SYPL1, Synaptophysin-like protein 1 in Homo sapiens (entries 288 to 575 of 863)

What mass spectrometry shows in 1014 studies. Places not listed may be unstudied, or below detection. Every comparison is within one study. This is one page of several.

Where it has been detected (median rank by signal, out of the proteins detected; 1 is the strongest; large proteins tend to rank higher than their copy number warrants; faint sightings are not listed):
- heart  no. 1200 of 3100 (4 studies, 700 to 1600)
- tubulointerstitium  no. 790 of 1300 (1 study)
- MDA-MB-231 cells  no. 1500 of 4900 (23 studies, middle half 1000 to 2000)
- HepG2 cells  no. 1900 of 7400 (14 studies, middle half 1300 to 2300)
- pancreatic ductal adenocarcinoma xenograft (Homo sapiens with Mus musculus)  no. 1200 of 2800 (1 study)
- MM1 cells  no. 1700 of 5900 (3 studies, 800 to 2500)
- neural stem cells  no. 2000 of 8400 (2 studies)
- gingival crevicular fluid (Homo sapiens with microbial community)  no. 1100 of 2500 (1 study)
- A549 cells  no. 1800 of 6300 (23 studies, middle half 1200 to 3000)
- peripheral blood AML blasts  no. 1700 of 5500 (1 study)
- PNT1A cells  no. 1600 of 5300 (1 study)
- iPSC-derived midbrain dopaminergic neurons  no. 1900 of 6800 (2 studies, 1700 to 2000)
- HD-MB03 cells  no. 1500 of 4300 (2 studies)
- BxPC-3 cells  no. 1300 of 3300 (3 studies, 1300 to 1400)
- pancreatic tumor  no. 2000 of 7600 (3 studies, 1400 to 3400)
- Capan-2 cells  no. 1100 of 2400 (3 studies, 970 to 1100)
- SK-MEL-2 cells  no. 1800 of 6600 (1 study)
- H4 neuroglioma cells  no. 1300 of 3500 (1 study)
- RKO cells  no. 1800 of 5900 (5 studies, 880 to 3200)
- MIA PaCa-2 cells  no. 1800 of 6100 (7 studies, 800 to 4800)
- temporal lobe  no. 1400 of 3800 (1 study)
- DLD-1 cells  no. 1900 of 6600 (5 studies, 540 to 3800)
- mature monocyte-derived dendritic cells  no. 1400 of 3800 (1 study)
- pancreatic islets  no. 1500 of 4100 (2 studies, 1400 to 1500)
- HepaRG cells  no. 1100 of 2300 (2 studies)
- SK-OV-3 cells  no. 1600 of 4900 (2 studies, 720 to 2500)
- monocyte-derived mature dendritic cells (Homo sapiens with Human alphaherpesvirus 2)  no. 1400 of 3900 (1 study)
- ocular surface  no. 930 of 1600 (1 study)
- A375 cells  no. 1800 of 6000 (13 studies, middle half 1500 to 2300)
- NCI-H2030 cells  no. 1700 of 5600 (2 studies, 1300 to 2200)
- A549 cells (Homo sapiens with Severe acute respiratory syndrome coronavirus 2)  no. 1400 of 3600 (3 studies, 1400 to 1900)
- germinal vesicle oocytes  no. 1800 of 6000 (1 study)
- adipose-derived stem cells  no. 1300 of 3100 (1 study)
- D283 Med cells  no. 2300 of 9600 (1 study)
- K562 cells  no. 1800 of 6100 (21 studies, middle half 1400 to 3000)
- lentoid bodies  no. 2200 of 8700 (1 study)
- monocyte-derived mature dendritic cells (Homo sapiens with Human alphaherpesvirus 1)  no. 1500 of 3900 (1 study)
- platelets  no. 1400 of 3600 (2 studies, 1100 to 1700)
- HSMM-C3 cells  no. 1500 of 4100 (1 study)
- HEK293 cells  no. 2000 of 6800 (36 studies, middle half 1600 to 2600)
- HFF-1 cells  no. 1600 of 4700 (4 studies, 630 to 1800)
- LS174T cells  no. 1600 of 4700 (2 studies, 1300 to 1900)
- LNCaP cells  no. 1900 of 6100 (6 studies, 520 to 2700)
- peripheral blood leukemia cells  no. 1800 of 5600 (3 studies, 1600 to 1800)
- meningioma  no. 1100 of 2100 (1 study)
- JSQ-3 cells  no. 1400 of 3300 (1 study)
- cytotrophoblast progenitor cells  no. 1300 of 2900 (1 study)
- Jurkat cells  no. 2000 of 6500 (13 studies, middle half 1600 to 2800)
- bronchial epithelial cells (Homo sapiens with Severe acute respiratory syndrome coronavirus 2)  no. 1800 of 5400 (1 study)
- colon organoids  no. 1400 of 3300 (3 studies, 1300 to 1800)
- HPNE cells  no. 1700 of 4900 (1 study)
- giant cell tumor of bone cells  no. 2100 of 7000 (1 study)
- peripheral blood leukocytes  no. 1600 of 4100 (1 study)
- T47D cells  no. 1700 of 4700 (6 studies, 1400 to 3500)
- glioblastoma primary cells  no. 1400 of 3200 (1 study)
- osteosarcoma cells  no. 2100 of 7100 (1 study)
- ARPE-19 cells  no. 2000 of 6600 (2 studies, 820 to 3200)
- DKFZ-BT40 cells  no. 1900 of 5600 (1 study)
- macrophages  no. 1600 of 3900 (1 study)
- KG-1 cells  no. 1900 of 6000 (1 study)
- cerebellum  no. 1500 of 3700 (4 studies, 830 to 2000)
- 2102Ep cells  no. 1400 of 3200 (1 study)
- tumor pericytes  no. 1900 of 5600 (1 study)
- Huh7 xenograft tumor (Homo sapiens with Mus musculus)  no. 1700 of 4400 (1 study)
- A549-ACE2 cells  no. 1800 of 5400 (2 studies, 1300 to 2400)
- T24 cells  no. 1700 of 4400 (4 studies, 1500 to 2900)
- UM-UC-3 cells  no. 1600 of 4100 (2 studies)
- OCI-AML3 cells  no. 1800 of 5200 (2 studies, 1600 to 2100)
- LS180 cells  no. 2600 of 11000 (1 study)
- colorectal cancer organoids  no. 1600 of 3800 (2 studies, 710 to 2400)
- T cells  no. 1600 of 4000 (5 studies, 900 to 2600)
- bone marrow mesenchymal progenitor cells  no. 1500 of 3500 (1 study)
- honeycomb cyst airway  no. 1500 of 3500 (1 study)
- Huh7 cells (Homo sapiens with Severe acute respiratory syndrome coronavirus 2)  no. 2200 of 7600 (1 study)
- H1792 cells  no. 1400 of 2900 (1 study)
- GP2d cells  no. 2000 of 6200 (1 study)
- A549-ACE2 cells (Homo sapiens with Severe acute respiratory syndrome coronavirus 2)  no. 1900 of 5400 (2 studies, 1400 to 2400)
- CFPAC-1 cells  no. 1200 of 2300 (1 study)
- iPSC-derived astrocytes  no. 2100 of 6800 (4 studies, 730 to 2200)
- heart left ventricle  no. 2100 of 6800 (2 studies, 1400 to 2900)
- 1411H cells  no. 1200 of 2100 (1 study)
- HEK293T cells  no. 2000 of 6200 (27 studies, middle half 1500 to 3100)
- colorectal tumor  no. 1700 of 4000 (5 studies, 730 to 1900)
- iPSC-derived myoblasts  no. 2000 of 5700 (1 study)
- THP-1 cells (Homo sapiens with Semliki Forest virus)  no. 1800 of 4900 (1 study)
- pancreatic ductal adenocarcinoma cells  no. 990 of 1400 (1 study)
- KM12 cells  no. 1900 of 5500 (2 studies, 1200 to 2700)
- neural progenitor cells  no. 2300 of 7500 (2 studies, 1600 to 3000)
- PL45 cells  no. 1300 of 2500 (1 study)
- DKFZ-BT66 cells  no. 2000 of 5700 (1 study)
- breast tumor  no. 1500 of 3200 (5 studies, 640 to 3900)
- type 2 skeletal muscle fibers  no. 1100 of 1900 (1 study)
- RS4;11 cells  no. 2000 of 5800 (1 study)
- BT-20 cells  no. 2100 of 6000 (2 studies, 1200 to 3000)
- SCC13 cells  no. 1700 of 4400 (1 study)
- bronchial epithelial cells  no. 1800 of 4600 (2 studies, 1600 to 2000)
- SW48 cells  no. 1500 of 3400 (1 study)
- DAOY cells  no. 2000 of 5900 (2 studies, 500 to 3600)
- monocytes  no. 1300 of 2600 (2 studies, 1300 to 1400)
- CD34+ bone marrow cells  no. 1700 of 4100 (1 study)
- U2OS cells  no. 2000 of 5900 (16 studies, middle half 1500 to 3100)
- HCT116 cells  no. 2000 of 5700 (27 studies, middle half 1600 to 2700)
- trophoblast stem cells  no. 1900 of 5200 (2 studies, 1500 to 2400)
- glioma stem cells  no. 2200 of 7000 (3 studies, 1200 to 4600)
- AC16 cells  no. 2200 of 6500 (2 studies, 900 to 3400)
- SW620 cells  no. 2200 of 6800 (3 studies, 2100 to 3900)
- UT-7 cells  no. 2100 of 5900 (1 study)
- pancreatic cancer cell lines  no. 1600 of 3500 (1 study)
- NB4 cells  no. 2100 of 6000 (1 study)
- liver  no. 1900 of 4800 (16 studies, middle half 1600 to 2100)
- air-liquid interface bronchial epithelial cultures (Homo sapiens with Rhinovirus C)  no. 1200 of 1900 (1 study)
- CCRF-CEM cells  no. 1600 of 3600 (1 study)
- colon mucosa  no. 1700 of 3700 (4 studies, 1200 to 1900)
- 2-cell embryo  no. 2100 of 6100 (1 study)
- 22Rv1 cells  no. 2000 of 5600 (6 studies, 700 to 3600)
- HT-1080 cells  no. 1900 of 5000 (5 studies, 1300 to 2500)
- AMO-1 cells  no. 2000 of 5300 (1 study)
- HBEC3-KT cells  no. 1900 of 4600 (1 study)
- fibroblastic foci  no. 1400 of 2700 (1 study)
- bone marrow mesenchymal stem cells  no. 2300 of 7100 (1 study)
- stem cell-derived cardiomyocyte aggregates  no. 1700 of 4000 (1 study)
- Mono-Mac-6 cells  no. 2100 of 6000 (1 study)
- induced pluripotent stem cells  no. 2500 of 7800 (13 studies, middle half 1400 to 3500)
- H4 cells  no. 2000 of 5100 (1 study)
- granulosa cells  no. 1800 of 4000 (2 studies, 1300 to 2200)
- NUGC-4 cells  no. 1300 of 2300 (1 study)
- pancreatic stellate cells  no. 1800 of 4200 (1 study)
- LNCaP AI cells  no. 2300 of 6700 (1 study)
- Calu-3 cells (Homo sapiens with Severe acute respiratory syndrome coronavirus 2)  no. 2400 of 7400 (4 studies, 410 to 5000)
- intestinal epithelial cell monolayers  no. 2100 of 5500 (1 study)
- KGN cells  no. 1900 of 4600 (2 studies, 1300 to 2500)
- lymphoma cell lines  no. 2700 of 9100 (1 study)
- ACH-3P cells  no. 1400 of 2600 (1 study)
- HPDE cells  no. 1400 of 2500 (1 study)
- monocytes (Homo sapiens with Zika virus)  no. 1500 of 2800 (1 study)
- SUIT-2.028 cells  no. 1200 of 1700 (1 study)
- organotypic epidermis  no. 2300 of 6700 (1 study)
- iPSC-derived cardiac cells  no. 2400 of 6800 (1 study)
- interventricular septum  no. 2100 of 5400 (1 study)
- SUIT-2 cells  no. 1400 of 2300 (2 studies, 1300 to 1400)
- soleus muscle  no. 2200 of 5800 (1 study)
- A673 cells  no. 2200 of 5900 (2 studies, 2100 to 2300)
- MM6 cells  no. 2200 of 5900 (1 study)
- SUP-T1 cells  no. 1500 of 2700 (2 studies, 1000 to 2000)
- H1975 cells  no. 1600 of 3000 (1 study)
- P12-ICHIKAWA cells  no. 1700 of 3300 (1 study)
- MCF7 and T47D cells  no. 2500 of 7400 (1 study)
- B-ALL cells  no. 1200 of 1800 (1 study)
- RPE-1 cells  no. 2000 of 4600 (1 study)
- kidney organoids  no. 1900 of 4200 (1 study)
- Caco-2 cells (Homo sapiens with Severe acute respiratory syndrome coronavirus 2)  no. 2100 of 5200 (3 studies)
- CD8+ T cells  no. 1400 of 2100 (1 study)
- LOUCY cells  no. 1800 of 3600 (1 study)
- exocrine pancreas parenchyma  no. 2300 of 5900 (1 study)
- RPTEC/TERT1 cells  no. 1700 of 3300 (2 studies, 1600 to 1900)
- tumor-associated macrophages  no. 2000 of 4700 (2 studies, 1300 to 2800)
- coronary artery endothelial cells  no. 2100 of 4800 (1 study)
- ACHN cells  no. 1700 of 3400 (1 study)
- kidney tubular epithelial cells  no. 2900 of 9200 (1 study)
- cardiac organoids  no. 2400 of 6600 (1 study)
- Caco-2 cells  no. 2100 of 4900 (6 studies, 420 to 4400)
- HEL cells  no. 2200 of 5500 (1 study)
- ML-2 cells  no. 2300 of 5800 (1 study)
- hepatocyte spheroids  no. 1800 of 3400 (2 studies)
- differentiated neural progenitor cells  no. 2300 of 5900 (1 study)
- PEER cells  no. 1800 of 3400 (1 study)
- embryonic stem cells  no. 2800 of 8100 (4 studies, 1800 to 5200)
- OECM-1 cells  no. 2500 of 6700 (1 study)
- NCI-H1975 cells  no. 2700 of 7900 (1 study)
- synovial membrane  no. 2600 of 7000 (1 study)
- mature monocyte-derived dendritic cells (Homo sapiens with human herpesvirus 2)  no. 1900 of 3800 (1 study)
- HEK293T cells (Homo sapiens with Severe acute respiratory syndrome coronavirus 2)  no. 2200 of 5200 (1 study)
- MelJuso cells  no. 1800 of 3400 (1 study)
- A431 cells  no. 2400 of 6200 (4 studies, 1200 to 2800)
- Hs 578T cells  no. 2400 of 5800 (1 study)
- ALL-SIL cells  no. 1800 of 3300 (1 study)
- A549-hACE2 cells  no. 2600 of 6700 (1 study)
- PLB-985 cells  no. 2400 of 5900 (1 study)
- hepatocytes  no. 2100 of 4300 (6 studies, 1800 to 2400)
- SU.86.86 cells  no. 2800 of 7900 (1 study)
- N/TERT keratinocytes  no. 2200 of 4700 (1 study)
- KG-1a cells  no. 2500 of 6000 (1 study)
- SK-N-BE(2) cells  no. 2600 of 6800 (2 studies, 2400 to 2900)
- RH36 cells  no. 2100 of 4300 (1 study)
- SF188 cells  no. 1700 of 2800 (1 study)
- A549-hACE2 cells (Homo sapiens with Severe acute respiratory syndrome coronavirus 2)  no. 2600 of 6700 (1 study)
- BeWo b30 cells  no. 2000 of 4000 (1 study)
- ChiPS4 cells  no. 2000 of 3900 (1 study)
- HPAC cells  no. 2100 of 4300 (2 studies, 1100 to 3200)
- SCC61 cells  no. 1900 of 3300 (1 study)
- liver spheroids  no. 2000 of 3600 (2 studies, 910 to 3000)
- BJ-5ta cells  no. 2600 of 6400 (1 study)
- KARPAS-45 cells  no. 1900 of 3400 (1 study)
- trophectoderm-like cells  no. 3000 of 8600 (1 study)
- A549 cells (Homo sapiens with Influenza A virus)  no. 3000 of 8600 (3 studies, 1800 to 5100)
- QH cells  no. 1900 of 3500 (1 study)
- NB1 cells  no. 3000 of 8300 (2 studies, 2100 to 3800)
- SW1710 cells  no. 1600 of 2500 (1 study)
- astrocytes  no. 2300 of 4800 (2 studies, 1100 to 3400)
- T-REx-293 cells  no. 2800 of 7100 (2 studies, 2000 to 3500)
- HFF-1 cells (Homo sapiens with Monkeypox virus)  no. 1800 of 3000 (1 study)
- LPS141 cells  no. 2700 of 6600 (1 study)
- BLM cells  no. 2900 of 7700 (1 study)
- dental pulp stem cells  no. 2200 of 4400 (1 study)
- embryoid bodies  no. 2300 of 4700 (1 study)
- cerebral organoids  no. 2700 of 6100 (2 studies, 2400 to 3000)
- LS1034 cells  no. 3000 of 7900 (1 study)
- 143B cells  no. 2300 of 4500 (1 study)
- Tig120 fibroblasts  no. 2000 of 3500 (1 study)
- MRC-5 cells (Homo sapiens with Simian adenovirus Y25 with Severe acute respiratory syndrome coronavirus 2)  no. 2600 of 5900 (1 study)
- MRC-5 cells  no. 2600 of 5900 (1 study)
- acute myeloid leukemia cells  no. 2200 of 4300 (1 study)
- cultured cancer cells  no. 3100 of 8300 (1 study)
- HSB-2 cells  no. 2000 of 3300 (1 study)
- PL-21 cells  no. 2600 of 5700 (1 study)
- pelvis bone marrow  no. 2600 of 5500 (1 study)
- iPSC-derived cardioids  no. 2400 of 4600 (1 study)
- SKOV3-IP1 cells  no. 2800 of 6300 (1 study)
- KYSE-270 cells  no. 3200 of 8300 (1 study)
- paraganglioma  no. 2100 of 3500 (1 study)
- SQ20B cells  no. 2000 of 3200 (1 study)
- Huh7 cells (Homo sapiens with MERS coronavirus)  no. 2900 of 6900 (1 study)
- A549 cells (Homo sapiens with Influenza B virus)  no. 2600 of 5300 (1 study)
- OMM2.5 cells  no. 2100 of 3400 (1 study)
- MOLT-4 cells  no. 2800 of 6100 (1 study)
- dermal lymphatic endothelial cells  no. 2400 of 4600 (1 study)
- iris  no. 1900 of 2800 (1 study)
- SK-N-BE(2)-C cells  no. 2500 of 4700 (1 study)
- iPSC-derived neurons  no. 3000 of 6800 (4 studies, 2000 to 3800)
- HPB-ALL cells  no. 2100 of 3200 (1 study)
- pancreatic stroma  no. 2700 of 5300 (1 study)
- A-498 cells  no. 2700 of 5300 (2 studies, 2000 to 3300)
- C-28/I2 cells  no. 2300 of 3800 (1 study)
- LP-1 cells  no. 3300 of 8100 (1 study)
- SD-1 cells  no. 2800 of 5700 (1 study)
- U937 cells  no. 2700 of 5400 (4 studies, 1800 to 3800)
- SNU-C5 cells (Homo sapiens with Escherichia coli)  no. 3500 of 9100 (1 study)
- NCI-H1568 cells  no. 3100 of 7200 (1 study)
- mammary xenograft tumor (Homo sapiens with Mus musculus)  no. 3400 of 8100 (1 study)
- SUM159PT cells  no. 2800 of 5600 (4 studies, 2100 to 5000)
- 293T cells (Homo sapiens with Severe acute respiratory syndrome coronavirus 2)  no. 3300 of 7600 (1 study)
- EOL-1 cells  no. 2900 of 5900 (1 study)
- SKM-1 cells  no. 2900 of 6000 (1 study)
- SK-MEL-147 cells  no. 3400 of 8000 (1 study)
- SK-N-SH cells (Homo sapiens with West Nile virus)  no. 2200 of 3200 (1 study)
- Caki-2 cells  no. 2200 of 3300 (1 study)
- glioblastoma tumor  no. 2200 of 3100 (1 study)
- neuroblastoma cells  no. 2400 of 3800 (1 study)
- ileum  no. 2300 of 3500 (1 study)
- pericytes (Homo sapiens with Human immunodeficiency virus 1 with Severe acute respiratory syndrome coronavirus 2)  no. 3200 of 6500 (1 study)
- naive pluripotent stem cells  no. 2600 of 4300 (1 study)
- H226 cells  no. 2200 of 3100 (1 study)
- 293T cells  no. 3400 of 7600 (1 study)
- Ishikawa cells  no. 2900 of 5400 (2 studies, 1000 to 4700)
- Panc 10.05 cells  no. 2900 of 5500 (1 study)
- iPSC-derived astrocytes (Homo sapiens with JC polyomavirus)  no. 3400 of 7600 (1 study)
- SNU-C5 cells  no. 3500 of 8000 (1 study)
- nasal mucosa  no. 2500 of 4000 (1 study)
- OCI-AML2 cells  no. 3100 of 6100 (1 study)
- KBM-7 cells  no. 3500 of 7500 (1 study)
- ovarian carcinoma  no. 2700 of 4400 (1 study)
- vertebra bone marrow  no. 3000 of 5400 (1 study)
- HFFF-TERT fibroblasts (Homo sapiens with Human betaherpesvirus 5)  no. 3200 of 6200 (1 study)
- pericytes (Homo sapiens with Severe acute respiratory syndrome coronavirus 2)  no. 3300 of 6500 (1 study)
- blastocyst  no. 3100 of 5800 (1 study)
- blood platelets  no. 2700 of 4100 (1 study)
- frontal cortex  no. 3000 of 5300 (2 studies, 2000 to 4000)
- HAP1 cells  no. 3500 of 7100 (10 studies, middle half 1800 to 4100)
- urothelial cells  no. 3600 of 7500 (1 study)
- BE(2)-C cells  no. 3600 of 7400 (1 study)
- renal proximal tubular epithelial cells  no. 3700 of 7500 (1 study)
- MDA-MB-468 cells  no. 3200 of 5600 (5 studies, 1300 to 3800)
- HEL92.1.7 cells  no. 3300 of 5800 (1 study)
- urothelial cells (Homo sapiens with BK polyomavirus)  no. 3700 of 7500 (1 study)
- NCI-H660 cells  no. 4200 of 9500 (1 study)
- renal proximal tubular epithelial cells (Homo sapiens with BK polyomavirus)  no. 3700 of 7500 (1 study)
- pericytes  no. 3500 of 6500 (1 study)
- hippocampus  no. 2900 of 4500 (2 studies, 2700 to 3100)
- OCI-AML5 cells  no. 3300 of 5900 (1 study)
- Flp-In 293 cells  no. 3800 of 7700 (1 study)
- astrocytes (Homo sapiens with Human immunodeficiency virus 1 with Severe acute respiratory syndrome coronavirus 2)  no. 3200 of 5600 (1 study)
- OCI-Ly1 cells  no. 3900 of 7900 (1 study)
- CD4+ CAR-T cells  no. 3100 of 5100 (1 study)
- T-ALL cells  no. 3800 of 7500 (1 study)
- astrocytes (Homo sapiens with Severe acute respiratory syndrome coronavirus 2)  no. 3300 of 5600 (1 study)
- fibroblasts (Homo sapiens with Human betaherpesvirus 5)  no. 3700 of 6900 (1 study)
- A549 cells (Homo sapiens with Simian adenovirus Y25 with Severe acute respiratory syndrome coronavirus 2)  no. 3600 of 6400 (1 study)
- HaCaT cells (Homo sapiens with Human alphaherpesvirus 1)  no. 3700 of 6600 (1 study)